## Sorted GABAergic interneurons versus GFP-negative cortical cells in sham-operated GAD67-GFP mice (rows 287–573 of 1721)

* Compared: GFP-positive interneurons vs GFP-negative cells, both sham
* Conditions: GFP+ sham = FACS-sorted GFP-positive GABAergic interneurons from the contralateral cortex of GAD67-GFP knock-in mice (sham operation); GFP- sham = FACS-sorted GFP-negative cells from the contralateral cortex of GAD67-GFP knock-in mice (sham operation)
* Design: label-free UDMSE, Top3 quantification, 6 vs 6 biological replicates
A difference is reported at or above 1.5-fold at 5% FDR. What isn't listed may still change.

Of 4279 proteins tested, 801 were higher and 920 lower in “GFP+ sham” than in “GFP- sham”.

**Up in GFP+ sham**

| symbol | accession | protein | factor | replicates agreeing |
| --- | --- | --- | --- | --- |
| Usp34 | Q6ZQ93 | Ubiquitin carboxyl-terminal hydrolase 34 | 3.9× | 6/6 |
| Epn2 | Q8CHU3 | Epsin-2 | 3.9× | 6/6 |
| Actr1b | Q8R5C5 | Beta-centractin | 3.8× | 6/6 |
| Znf428 | Q8C1M2 | Zinc finger protein 428 | 3.8× | 6/6 |
| Rbm15b | Q6PHZ5 | Putative RNA-binding protein 15B | 3.8× | 5/5 |
| Gripap1 | Q8VD04 | GRIP1-associated protein 1 | 3.8× | 5/5 |
| Tenm2 | Q9WTS5 | Teneurin-2 | 3.8× | 6/6 |
| Osbp | Q3B7Z2 | Oxysterol-binding protein 1 | 3.8× | 4/4 |
| Mvb12b | Q6KAU4 | Multivesicular body subunit 12B | 3.7× | 6/6 |
| Dgke | Q9R1C6 | Diacylglycerol kinase epsilon | 3.7× | 6/6 |
| Phf6 | Q9D4J7 | PHD finger protein 6 | 3.7× | 6/6 |
| Rbfox2 | Q8BP71 | RNA binding protein fox-1 homolog 2 | 3.7× | 6/6 |
| Usp1 | Q8BJQ2 | Ubiquitin carboxyl-terminal hydrolase 1 | 3.7× | 5/5 |
| Gtf2b | P62915 | Transcription initiation factor IIB | 3.6× | 6/6 |
| Nasp | Q99MD9 | Nuclear autoantigenic sperm protein | 3.6× | 6/6 |
| Arfgef2 | A2A5R2 | Brefeldin A-inhibited guanine nucleotide-exchange protein 2 | 3.6× | 6/6 |
| Elavl3 | Q60900 | ELAV-like protein 3 | 3.6× | 6/6 |
| Dhx29 | Q6PGC1 | ATP-dependent RNA helicase DHX29 | 3.6× | 6/6 |
| Ndufb6 | Q3UIU2 | NADH dehydrogenase [ubiquinone] 1 beta subcomplex subunit 6 | 3.6× | 6/6 |
| Olig2 | Q9EQW6 | Oligodendrocyte transcription factor 2 | 3.5× | 6/6 |
| Nup107 | Q8BH74 | Nuclear pore complex protein Nup107 | 3.5× | 6/6 |
| Cdc42bpb | Q7TT50 | Serine/threonine-protein kinase MRCK beta | 3.5× | 5/6 |
| Khdrbs3 | Q9R226 | KH domain-containing, RNA-binding, signal transduction-associated protein 3 | 3.5× | 6/6 |
| Rbm3 | O89086 | RNA-binding protein 3 | 3.5× | 6/6 |
| Nlrp5 | Q9R1M5 | NACHT, LRR and PYD domains-containing protein 5 | 3.5× | 6/6 |
| Cemip2 | Q5FWI3 | Cell surface hyaluronidase | 3.5× | 6/6 |
| Tmprss13 | Q5U405 | Transmembrane protease serine 13 | 3.4× | 6/6 |
| Tnn | Q80Z71 | Tenascin-N | 3.4× | 6/6 |
| Apc2 | Q9Z1K7 | Adenomatous polyposis coli protein 2 | 3.4× | 6/6 |
| Atrx | Q61687 | Transcriptional regulator ATRX | 3.4× | 6/6 |
| Selenoh | Q3UQA7 | Selenoprotein H | 3.4× | 6/6 |
| Prdm1 | Q60636 | PR domain zinc finger protein 1 | 3.4× | 6/6 |
| Ppp1r14b | Q62084 | Protein phosphatase 1 regulatory subunit 14B | 3.4× | 6/6 |
| Rcn1 | Q05186 | Reticulocalbin-1 | 3.4× | 6/6 |
| Kif21b | Q9QXL1 | Kinesin-like protein KIF21B | 3.4× | 4/4 |
| Abca13 | Q5SSE9 | ATP-binding cassette sub-family A member 13 | 3.4× | 6/6 |
| Kif16b | B1AVY7 | Kinesin-like protein KIF16B | 3.3× | 6/6 |
| G3bp1 | P97855 | Ras GTPase-activating protein-binding protein 1 | 3.3× | 6/6 |
| Slc9c1 | Q6UJY2 | Solute carrier family 9 member C1 | 3.3× | 3/3 |
| Dnm1l | Q8K1M6 | Dynamin-1-like protein | 3.3× | 6/6 |
| Tex15 | F8VPN2 | Testis-expressed protein 15 | 3.3× | 6/6 |
| Baz1a | O88379 | Bromodomain adjacent to zinc finger domain protein 1A | 3.3× | 6/6 |
| Spred1 | Q924S8 | Sprouty-related, EVH1 domain-containing protein 1 | 3.3× | 2/2 |
| Stard9 | Q80TF6 | StAR-related lipid transfer protein 9 | 3.3× | 6/6 |
| Plekhh1 | Q80TI1 | Pleckstrin homology domain-containing family H member 1 | 3.3× | 6/6 |
| Sspo | Q8CG65 | SCO-spondin | 3.2× | 6/6 |
| Dlg3 | P70175 | Disks large homolog 3 | 3.2× | 4/4 |
| Tshz1 | Q5DTH5 | Teashirt homolog 1 | 3.2× | 5/6 |
| Bcat1 | P24288 | Branched-chain-amino-acid aminotransferase, cytosolic | 3.2× | 5/5 |
| Pak1 | O88643 | Serine/threonine-protein kinase PAK 1 | 3.1× | 6/6 |
| Ksr1 | Q61097 | Kinase suppressor of Ras 1 | 3.1× | 6/6 |
| Ncald | Q91X97 | Neurocalcin-delta | 3.1× | 6/6 |
| Pycr1 | Q922W5 | Pyrroline-5-carboxylate reductase 1, mitochondrial | 3.1× | 6/6 |
| Fhl3 | Q9R059 | Four and a half LIM domains protein 3 | 3.1× | 6/6 |
| Blm | O88700 | RecQ-like DNA helicase BLM | 3.1× | 6/6 |
| Sycp2 | Q9CUU3 | Synaptonemal complex protein 2 | 3.1× | 6/6 |
| Taok3 | Q8BYC6 | Serine/threonine-protein kinase TAO3 | 3.1× | 6/6 |
| Sorl1 | O88307 | Sortilin-related receptor | 3.1× | 3/3 |
| Akt3 | Q9WUA6 | RAC-gamma serine/threonine-protein kinase | 3.1× | 6/6 |
| Cftr | P26361 | Cystic fibrosis transmembrane conductance regulator | 3.1× | 5/5 |
| Pi4ka | E9Q3L2 | Phosphatidylinositol 4-kinase alpha | 3.1× | 6/6 |
| Pcbp3 | P57722 | Poly(rC)-binding protein 3 | 3.1× | 6/6 |
| Gcc2 | Q8CHG3 | GRIP and coiled-coil domain-containing protein 2 | 3.1× | 6/6 |
| Cul9 | Q80TT8 | Cullin-9 | 3.1× | 4/4 |
| Sumo3 | Q9Z172 | Small ubiquitin-related modifier 3 | 3× | 6/6 |
| Arpc1a | Q9R0Q6 | Actin-related protein 2/3 complex subunit 1A | 3× | 6/6 |
| Camk2b | P28652 | Calcium/calmodulin-dependent protein kinase type II subunit beta | 3× | 6/6 |
| Ppwd1 | Q8CEC6 | Peptidylprolyl isomerase domain and WD repeat-containing protein 1 | 3× | 5/6 |
| Plb1 | Q3TTY0 | Phospholipase B1, membrane-associated | 3× | 3/3 |
| Gucy2g | Q6TL19 | Guanylate cyclase 2G | 3× | 6/6 |
| Mcm7 | Q61881 | DNA replication licensing factor MCM7 | 3× | 6/6 |
| Gap43 | P06837 | Neuromodulin | 3× | 6/6 |
| Pym1 | Q8CHP5 | Partner of Y14 and mago | 3× | 5/5 |
| Ticrr | Q8BQ33 | Treslin | 3× | 6/6 |
| Hivep1 | Q03172 | Zinc finger protein 40 | 3× | 5/5 |
| Polr2h | Q923G2 | DNA-directed RNA polymerases I, II, and III subunit RPABC3 | 3× | 6/6 |
| Ints1 | Q6P4S8 | Integrator complex subunit 1 | 3× | 6/6 |
| Emd | O08579 | Emerin | 3× | 6/6 |
| Pde3a | Q9Z0X4 | cGMP-inhibited 3',5'-cyclic phosphodiesterase 3A | 3× | 4/5 |
| Abcb11 | Q9QY30 | Bile salt export pump | 3× | 6/6 |
| Efcab6 | Q6P1E8 | EF-hand calcium-binding domain-containing protein 6 | 3× | 6/6 |
| Bcl7a | Q9CXE2 | B-cell CLL/lymphoma 7 protein family member A | 2.9× | 6/6 |
| Eml1 | Q05BC3 | Echinoderm microtubule-associated protein-like 1 | 2.9× | 6/6 |
| Ppp2ca | P63330 | Serine/threonine-protein phosphatase 2A catalytic subunit alpha isoform | 2.9× | 6/6 |
| Cetn2 | Q9R1K9 | Centrin-2 | 2.9× | 5/6 |
| Brd3 | Q8K2F0 | Bromodomain-containing protein 3 | 2.9× | 6/6 |
| Rbm28 | Q8CGC6 | RNA-binding protein 28 | 2.9× | 6/6 |
| Ago1 | Q8CJG1 | Protein argonaute-1 | 2.9× | 6/6 |
| Shank1 | D3YZU1 | SH3 and multiple ankyrin repeat domains protein 1 | 2.9× | 6/6 |
| Ube2k | P61087 | Ubiquitin-conjugating enzyme E2 K | 2.9× | 6/6 |
| Rpa3 | Q9CQ71 | Replication protein A 14 kDa subunit | 2.9× | 6/6 |
| Pcmt1 | P23506 | Protein-L-isoaspartate(D-aspartate) O-methyltransferase | 2.9× | 6/6 |
| Cdk2ap1 | O35207 | Cyclin-dependent kinase 2-associated protein 1 | 2.9× | 5/5 |
| Hbb-y | P02104 | Hemoglobin subunit epsilon-Y2 | 2.9× | 6/6 |
| Dnaja1 | P63037 | DnaJ homolog subfamily A member 1 | 2.9× | 6/6 |
| Spin1 | Q61142 | Spindlin-1 | 2.9× | 5/5 |
| Exph5 | Q0VAV2 | Exophilin-5 | 2.9× | 6/6 |
| Adgrf5 | G5E8Q8 | Adhesion G protein-coupled receptor F5 | 2.9× | 6/6 |
| Prr3 | Q811B5 | Proline-rich protein 3 | 2.8× | 6/6 |
| Samd9l | Q69Z37 | Sterile alpha motif domain-containing protein 9-like | 2.8× | 6/6 |
| Dpysl3 | Q62188 | Dihydropyrimidinase-related protein 3 | 2.8× | 6/6 |
| Osbpl11 | Q8CI95 | Oxysterol-binding protein-related protein 11 | 2.8× | 6/6 |
| Col6a6 | Q8C6K9 | Collagen alpha-6(VI) chain | 2.8× | 6/6 |
| Ythdf2 | Q91YT7 | YTH domain-containing family protein 2 | 2.8× | 6/6 |
| Ephb2 | P54763 | Ephrin type-B receptor 2 | 2.8× | 6/6 |
| Myo1d | Q5SYD0 | Unconventional myosin-Id | 2.8× | 6/6 |
| Hbb-b2 | P02089 | Hemoglobin subunit beta-2 | 2.8× | 6/6 |
| Sec31b | Q3TZ89 | Protein transport protein Sec31B | 2.8× | 6/6 |
| Ampd2 | Q9DBT5 | AMP deaminase 2 | 2.8× | 6/6 |
| Plvap | Q91VC4 | Plasmalemma vesicle-associated protein | 2.8× | 5/5 |
| Plce1 | Q8K4S1 | 1-phosphatidylinositol 4,5-bisphosphate phosphodiesterase epsilon-1 | 2.8× | 6/6 |
| Cyp2c40 | P56657 | Cytochrome P450 2C40 | 2.8× | 6/6 |
| Tp53bp1 | P70399 | TP53-binding protein 1 | 2.8× | 6/6 |
| Dnaja2 | Q9QYJ0 | DnaJ homolog subfamily A member 2 | 2.8× | 6/6 |
| Kmt2b | O08550 | Histone-lysine N-methyltransferase 2B | 2.7× | 6/6 |
| Sytl4 | Q9R0Q1 | Synaptotagmin-like protein 4 | 2.7× | 6/6 |
| Snx29 | Q9D3S3 | Sorting nexin-29 | 2.7× | 4/4 |
| Nfib | P97863 | Nuclear factor 1 B-type | 2.7× | 6/6 |
| Klhl20 | Q8VCK5 | Kelch-like protein 20 | 2.7× | 3/3 |
| Nsd2 | Q8BVE8 | Histone-lysine N-methyltransferase NSD2 | 2.7× | 6/6 |
| Hpca | P84075 | Neuron-specific calcium-binding protein hippocalcin | 2.7× | 6/6 |
| Akt1 | P31750 | RAC-alpha serine/threonine-protein kinase | 2.7× | 6/6 |
| Nova1 | Q9JKN6 | RNA-binding protein Nova-1 | 2.7× | 6/6 |
| Stmn1 | P54227 | Stathmin | 2.7× | 6/6 |
| Ogfr | Q99PG2 | Opioid growth factor receptor | 2.7× | 6/6 |
| Stat5b | P42232 | Signal transducer and activator of transcription 5B | 2.7× | 6/6 |
| Plxnd1 | Q3UH93 | Plexin-D1 | 2.7× | 6/6 |
| Tg | O08710 | Thyroglobulin | 2.7× | 6/6 |
| Basp1 | Q91XV3 | Brain acid soluble protein 1 | 2.7× | 6/6 |
| Atp1a4 | Q9WV27 | Sodium/potassium-transporting ATPase subunit alpha-4 | 2.7× | 6/6 |
| Ampd3 | O08739 | AMP deaminase 3 | 2.7× | 6/6 |
| Speg | Q62407 | Striated muscle-specific serine/threonine-protein kinase | 2.7× | 6/6 |
| Actn1 | Q7TPR4 | Alpha-actinin-1 | 2.7× | 6/6 |
| Cntrl | A2AL36 | Centriolin | 2.7× | 6/6 |
| Topbp1 | Q6ZQF0 | DNA topoisomerase 2-binding protein 1 | 2.7× | 6/6 |
| Meis1 | Q60954 | Homeobox protein Meis1 | 2.6× | 3/3 |
| Ptprs | B0V2N1 | Receptor-type tyrosine-protein phosphatase S | 2.6× | 6/6 |
| Dhfr | P00375 | Dihydrofolate reductase | 2.6× | 6/6 |
| Vav1 | P27870 | Proto-oncogene vav | 2.6× | 6/6 |
| Olfml3 | Q8BK62 | Olfactomedin-like protein 3 | 2.6× | 6/6 |
| Fiz1 | Q9WTJ4 | Flt3-interacting zinc finger protein 1 | 2.6× | 6/6 |
| Relch | Q148V7 | RAB11-binding protein RELCH | 2.6× | 5/5 |
| Dtymk | P97930 | Thymidylate kinase | 2.6× | 5/5 |
| Pcbp4 | P57724 | Poly(rC)-binding protein 4 | 2.6× | 6/6 |

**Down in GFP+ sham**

| gene | accession | protein name | factor | replicates agreeing |
| --- | --- | --- | --- | --- |
| Slc3a2 | P10852 | Amino acid transporter heavy chain SLC3A2 | 4.6× | 6/6 |
| Epb41l2 | O70318 | Band 4.1-like protein 2 | 4.5× | 6/6 |
| Tfrc | Q62351 | Transferrin receptor protein 1 | 4.5× | 5/5 |
| Kif5a | P33175 | Kinesin heavy chain isoform 5A | 4.5× | 5/5 |
| Myh9 | Q8VDD5 | Myosin-9 | 4.4× | 6/6 |
| Atp6v1e2 | Q9D593 | V-type proton ATPase subunit E 2 | 4.3× | 6/6 |
| Nsd1 | O88491 | Histone-lysine N-methyltransferase, H3 lysine-36 specific | 4.3× | 6/6 |
| Lxn | P70202 | Latexin | 4.3× | 2/2 |
| Utp6 | Q8VCY6 | U3 small nucleolar RNA-associated protein 6 homolog | 4.3× | 6/6 |
| Tppp3 | Q9CRB6 | Tubulin polymerization-promoting protein family member 3 | 4.3× | 6/6 |
| Sp100 | O35892 | Nuclear autoantigen Sp-100 | 4.3× | 2/2 |
| Wdr72 | D3YYM4 | WD repeat-containing protein 72 | 4.2× | 5/5 |
| Slc25a18 | Q9DB41 | Mitochondrial glutamate carrier 2 | 4.2× | 4/4 |
| Arid4b | A2CG63 | AT-rich interactive domain-containing protein 4B | 4.2× | 6/6 |
| Apoe | P08226 | Apolipoprotein E | 4.1× | 6/6 |
| Ctsz | Q9WUU7 | Cathepsin Z | 4.1× | 6/6 |
| Lrp2 | A2ARV4 | Low-density lipoprotein receptor-related protein 2 | 4.1× | 5/5 |
| Tpm4 | Q6IRU2 | Tropomyosin alpha-4 chain | 4.1× | 6/6 |
| Atp1a2 | Q6PIE5 | Sodium/potassium-transporting ATPase subunit alpha-2 | 4× | 6/6 |
| H2bc1 | P70696 | Histone H2B type 1-A | 4× | 6/6 |
| Lpcat3 | Q91V01 | Lysophospholipid acyltransferase 5 | 4× | 4/4 |
| Gpd2 | Q64521 | Glycerol-3-phosphate dehydrogenase, mitochondrial | 4× | 6/6 |
| Dennd10 | Q9D8N2 | DENN domain-containing protein 10 | 4× | 2/2 |
| Vasp | P70460 | Vasodilator-stimulated phosphoprotein | 4× | 2/2 |
| Picalm | Q7M6Y3 | Phosphatidylinositol-binding clathrin assembly protein | 4× | 4/4 |
| Ddx24 | Q9ESV0 | ATP-dependent RNA helicase DDX24 | 4× | 6/6 |
| Arrb2 | Q91YI4 | Beta-arrestin-2 | 4× | 6/6 |
| Glul | P15105 | Glutamine synthetase | 3.9× | 6/6 |
| Grin3b | Q91ZU9 | Glutamate receptor ionotropic, NMDA 3B | 3.9× | 6/6 |
| Espl1 | P60330 | Separin | 3.8× | 5/5 |
| Aspa | Q8R3P0 | Aspartoacylase | 3.8× | 4/4 |
| Fbxo2 | Q80UW2 | F-box only protein 2 | 3.8× | 5/5 |
| Slc4a4 | O88343 | Electrogenic sodium bicarbonate cotransporter 1 | 3.8× | 4/4 |
| Myo1h | Q9D6A1 | Unconventional myosin-Ih | 3.8× | 5/5 |
| Ppp1ca | P62137 | Serine/threonine-protein phosphatase PP1-alpha catalytic subunit | 3.8× | 6/6 |
| Ca2 | P00920 | Carbonic anhydrase 2 | 3.8× | 6/6 |
| Jakmip1 | Q8BVL9 | Janus kinase and microtubule-interacting protein 1 | 3.8× | 4/4 |
| Tenm4 | Q3UHK6 | Teneurin-4 | 3.8× | 6/6 |
| Apip | Q9WVQ5 | Methylthioribulose-1-phosphate dehydratase | 3.8× | 6/6 |
| Ostf1 | Q62422 | Osteoclast-stimulating factor 1 | 3.8× | 6/6 |
| Papolb | Q9WVP6 | Poly(A) polymerase beta | 3.7× | 3/3 |
| Exoc7 | O35250 | Exocyst complex component 7 | 3.7× | 6/6 |
| Sbds | P70122 | Ribosome maturation protein SBDS | 3.7× | 5/5 |
| Slc1a2 | P43006 | Excitatory amino acid transporter 2 | 3.7× | 6/6 |
| Nlrp1a | Q2LKU9 | NACHT, LRR and PYD domains-containing protein 1a | 3.7× | 3/3 |
| Ilk | O55222 | Scaffold protein ILK | 3.7× | 4/4 |
| Swap70 | Q6A028 | Switch-associated protein 70 | 3.7× | 5/5 |
| Atp1b2 | P14231 | Sodium/potassium-transporting ATPase subunit beta-2 | 3.7× | 6/6 |
| Ralb | Q9JIW9 | Ras-related protein Ral-B | 3.6× | 6/6 |
| Col6a1 | Q04857 | Collagen alpha-1(VI) chain | 3.6× | 5/5 |
| Clu | Q06890 | Clusterin | 3.6× | 2/2 |
| Plekhm2 | Q80TQ5 | Pleckstrin homology domain-containing family M member 2 | 3.6× | 2/2 |
| Abcc12 | Q80WJ6 | ATP-binding cassette sub-family C member 12 | 3.6× | 5/5 |
| Ryr3 | A2AGL3 | Ryanodine receptor 3 | 3.6× | 4/4 |
| Rps21 | Q9CQR2 | Small ribosomal subunit protein eS21 | 3.6× | 5/6 |
| L1td1 | Q587J6 | LINE-1 type transposase domain-containing protein 1 | 3.6× | 6/6 |
| Snx2 | Q9CWK8 | Sorting nexin-2 | 3.6× | 6/6 |
| Cep78 | Q6IRU7 | Centrosomal protein of 78 kDa | 3.6× | 4/4 |
| Scel | Q9EQG3 | Sciellin | 3.6× | 5/5 |
| Gria4 | Q9Z2W8 | Glutamate receptor 4 | 3.6× | 5/6 |
| Lrrfip1 | Q3UZ39 | Leucine-rich repeat flightless-interacting protein 1 | 3.6× | 4/4 |
| Selenbp1 | P17563 | Methanethiol oxidase | 3.6× | 4/4 |
| Xpnpep1 | Q6P1B1 | Xaa-Pro aminopeptidase 1 | 3.5× | 6/6 |
| Smg8 | Q8VE18 | Nonsense-mediated mRNA decay factor SMG8 | 3.5× | 6/6 |
| Lmna | P48678 | Prelamin-A/C | 3.5× | 6/6 |
| Mroh2a | D3Z750 | Maestro heat-like repeat-containing protein family member 2A | 3.5× | 5/6 |
| Nup133 | Q8R0G9 | Nuclear pore complex protein Nup133 | 3.5× | 4/4 |
| Oat | P29758 | Ornithine aminotransferase, mitochondrial | 3.5× | 6/6 |
| Lrrc8a | Q80WG5 | Volume-regulated anion channel subunit LRRC8A | 3.5× | 3/3 |
| Tjp1 | P39447 | Tight junction protein 1 | 3.5× | 6/6 |
| Adam17 | Q9Z0F8 | Disintegrin and metalloproteinase domain-containing protein 17 | 3.5× | 3/3 |
| Decr1 | Q9CQ62 | 2,4-dienoyl-CoA reductase [(3E)-enoyl-CoA-producing], mitochondrial | 3.5× | 4/4 |
| Aqp4 | P55088 | Aquaporin-4 | 3.5× | 6/6 |
| Mat2a | Q3THS6 | S-adenosylmethionine synthase isoform type-2 | 3.5× | 6/6 |
| Acox3 | Q9EPL9 | Peroxisomal acyl-coenzyme A oxidase 3 | 3.4× | 5/5 |
| Szt2 | A2A9C3 | KICSTOR complex protein SZT2 | 3.4× | 5/6 |
| Ascc3 | E9PZJ8 | Activating signal cointegrator 1 complex subunit 3 | 3.4× | 4/4 |
| Abca9 | Q8K449 | ATP-binding cassette sub-family A member 9 | 3.4× | 2/2 |
| Mprip | P97434 | Myosin phosphatase Rho-interacting protein | 3.4× | 6/6 |
| Fermt2 | Q8CIB5 | Fermitin family homolog 2 | 3.4× | 6/6 |
| Pkn3 | Q8K045 | Serine/threonine-protein kinase N3 | 3.3× | 6/6 |
| Glud1 | P26443 | Glutamate dehydrogenase 1, mitochondrial | 3.3× | 6/6 |
| Aldh7a1 | Q9DBF1 | Alpha-aminoadipic semialdehyde dehydrogenase | 3.3× | 6/6 |
| Myh8 | P13542 | Myosin-8 | 3.3× | 5/6 |
| Abl1 | P00520 | Tyrosine-protein kinase ABL1 | 3.3× | 4/4 |
| Lactb | Q9EP89 | Serine beta-lactamase-like protein LACTB, mitochondrial | 3.3× | 4/4 |
| Cip2a | Q8BWY9 | Protein CIP2A | 3.3× | 3/3 |
| Akr1b7 | P21300 | Aldo-keto reductase family 1 member B7 | 3.3× | 2/2 |
| Tpd52 | Q62393 | Tumor protein D52 | 3.3× | 6/6 |
| Acss1 | Q99NB1 | Acetyl-coenzyme A synthetase 2-like, mitochondrial | 3.3× | 4/4 |
| Acaa1b | Q8VCH0 | 3-ketoacyl-CoA thiolase B, peroxisomal | 3.2× | 6/6 |
| Cspp1 | B2RX88 | Centrosome and spindle pole associated protein 1 | 3.2× | 6/6 |
| Acads | Q07417 | Short-chain specific acyl-CoA dehydrogenase, mitochondrial | 3.2× | 6/6 |
| Camk2d | Q6PHZ2 | Calcium/calmodulin-dependent protein kinase type II subunit delta | 3.2× | 6/6 |
| Abhd12 | Q99LR1 | Lysophosphatidylserine lipase ABHD12 | 3.2× | 6/6 |
| Smc5 | Q8CG46 | Structural maintenance of chromosomes protein 5 | 3.2× | 6/6 |
| Def6 | Q8C2K1 | Differentially expressed in FDCP 6 | 3.2× | 4/4 |
| Rabl6 | Q5U3K5 | Rab-like protein 6 | 3.2× | 4/5 |
| Spef2 | Q8C9J3 | Sperm flagellar protein 2 | 3.2× | 5/5 |
| Eml4 | Q3UMY5 | Echinoderm microtubule-associated protein-like 4 | 3.1× | 5/6 |
| Pgm2 | Q7TSV4 | Phosphopentomutase | 3.1× | 6/6 |
| Nampt | Q99KQ4 | Nicotinamide phosphoribosyltransferase | 3.1× | 6/6 |
| Plk2 | P53351 | Serine/threonine-protein kinase PLK2 | 3.1× | 2/2 |
| Brk1 | Q91VR8 | Protein BRICK1 | 3.1× | 2/2 |
| Magi3 | Q9EQJ9 | Membrane-associated guanylate kinase, WW and PDZ domain-containing protein 3 | 3.1× | 5/5 |
| Pmfbp1 | Q9WVQ0 | Polyamine-modulated factor 1-binding protein 1 | 3.1× | 6/6 |
| F8 | Q06194 | Coagulation factor VIII | 3.1× | 2/2 |
| Rufy1 | Q8BIJ7 | RUN and FYVE domain-containing protein 1 | 3.1× | 5/5 |
| Pcnt | P48725 | Pericentrin | 3.1× | 6/6 |
| Pacsin2 | Q9WVE8 | Protein kinase C and casein kinase substrate in neurons protein 2 | 3.1× | 5/5 |
| Atl3 | Q91YH5 | Atlastin-3 | 3.1× | 2/2 |
| Abcc2 | Q8VI47 | ATP-binding cassette sub-family C member 2 | 3.1× | 5/6 |
| Kpna3 | O35344 | Importin subunit alpha-4 | 3.1× | 6/6 |
| Mgll | O35678 | Monoglyceride lipase | 3.1× | 6/6 |
| Kif4 | P33174 | Chromosome-associated kinesin KIF4 | 3.1× | 6/6 |
| Pcnp | Q6P8I4 | PEST proteolytic signal-containing nuclear protein | 3× | 5/6 |
| Anxa7 | Q07076 | Annexin A7 | 3× | 6/6 |
| Endod1 | Q8C522 | Endonuclease domain-containing 1 protein | 3× | 6/6 |
| Serpinb6 | Q60854 | Serpin B6 | 3× | 6/6 |
| Ahcyl1 | Q80SW1 | S-adenosylhomocysteine hydrolase-like protein 1 | 3× | 6/6 |
| Cap1 | P40124 | Adenylyl cyclase-associated protein 1 | 3× | 6/6 |
| Utp15 | Q8C7V3 | U3 small nucleolar RNA-associated protein 15 homolog | 3× | 2/2 |
| Ctsd | P18242 | Cathepsin D | 3× | 6/6 |
| Aldh9a1 | Q9JLJ2 | 4-trimethylaminobutyraldehyde dehydrogenase | 3× | 6/6 |
| Tagln | P37804 | Transgelin | 3× | 3/3 |
| Ephx2 | P34914 | Bifunctional epoxide hydrolase 2 | 3× | 2/2 |
| Ostc | Q78XF5 | Oligosaccharyltransferase complex subunit OSTC | 3× | 6/6 |
| Dicer1 | Q8R418 | Endoribonuclease Dicer | 3× | 6/6 |
| Actn4 | P57780 | Alpha-actinin-4 | 3× | 6/6 |
| Itsn2 | Q9Z0R6 | Intersectin-2 | 3× | 6/6 |
| Asah1 | Q9WV54 | Acid ceramidase | 3× | 6/6 |
| Tubb6 | Q922F4 | Tubulin beta-6 chain | 3× | 6/6 |
| Cltc | Q68FD5 | Clathrin heavy chain 1 | 3× | 6/6 |
| Idh3g | P70404 | Isocitrate dehydrogenase [NAD] subunit gamma 1, mitochondrial | 3× | 6/6 |
| Rab4a | P56371 | Ras-related protein Rab-4A | 3× | 4/4 |
| Alb | P07724 | Albumin | 2.9× | 6/6 |
| Ttc27 | Q8CD92 | Tetratricopeptide repeat protein 27 | 2.9× | 2/2 |
| Dnm2 | P39054 | Dynamin-2 | 2.9× | 6/6 |
| Gstm5 | P48774 | Glutathione S-transferase Mu 5 | 2.9× | 6/6 |
| Alms1 | Q8K4E0 | Centrosome-associated protein ALMS1 | 2.9× | 4/4 |
| Adcy8 | P97490 | Adenylate cyclase type 8 | 2.9× | 5/6 |
| Hadha | Q8BMS1 | Trifunctional enzyme subunit alpha, mitochondrial | 2.9× | 6/6 |
| Q8C3W1 | Q8C3W1 | Uncharacterized protein C1orf198 homolog | 2.9× | 5/5 |